## Central carbon metabolites in human SGBS adipocytes differentiated under PPARG blockade

SGBS is a human preadipocyte strain that can be differentiated into fat cells in culture. Here the cells were taken through a 12-day adipogenic differentiation in the presence of GW9662, an irreversible antagonist of the nuclear receptor PPARG, which normally drives adipocyte formation. Polar metabolites from glycolysis, the pentose phosphate pathway, the TCA cycle and amino acid metabolism were then measured in cell extracts by targeted LC-MS.

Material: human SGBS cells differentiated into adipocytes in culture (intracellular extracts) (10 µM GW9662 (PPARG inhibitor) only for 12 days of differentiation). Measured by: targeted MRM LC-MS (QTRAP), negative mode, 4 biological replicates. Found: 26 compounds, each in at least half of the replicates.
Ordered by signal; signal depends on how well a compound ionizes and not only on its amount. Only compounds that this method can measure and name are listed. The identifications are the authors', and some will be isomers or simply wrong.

1. Glutamic acid
2. Glutamine
3. Malic acid
4. Citric acid
5. Aspartic acid
6. Glycerol 3-phosphate
7. Lactic acid
8. Fructose 1,6-bisphosphate
9. Succinic acid
10. 2-Oxoglutaric acid
11. cis-Aconitic acid
12. Asparagine
13. 3-Phosphoglyceric acid
14. Phosphoenolpyruvic acid
15. Ribulose 5-phosphate
16. Acetyl-CoA
17. Fructose 6-phosphate
18. Ribose 5-phosphate
19. Glucose 6-phosphate
20. Pyruvic acid
21. Fumaric acid
22. Sedoheptulose 7-phosphate
23. Oxaloacetic acid
24. Glyceraldehyde 3-phosphate
25. Alanine
26. Malonyl-CoA

Glutamate and glutamine give the largest signals, followed by the TCA cycle acids malate and citrate, with aspartate, glycerol 3-phosphate and lactate close behind. Each metabolite is also detected through its own transition with its own ionization efficiency, so the order across different compounds is only a rough guide to their relative amounts; alanine in particular responds weakly in negative mode.